== XP_020923800.1, C-type mannose receptor 2 in Sus scrofa ==

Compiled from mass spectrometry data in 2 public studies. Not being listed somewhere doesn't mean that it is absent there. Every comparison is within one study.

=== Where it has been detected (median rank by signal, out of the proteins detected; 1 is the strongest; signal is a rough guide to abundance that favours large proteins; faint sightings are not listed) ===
mandibular alveolar bone — rank 190 of 400 (1 study)
maxillary alveolar bone — rank 220 of 430 (1 study)
skeletal muscle (upper arm) — rank 900 of 1600 (1 study)
skeletal muscle — rank 1200 of 2100 (1 study)
skeletal muscle (thigh) — rank 1100 of 1700 (1 study)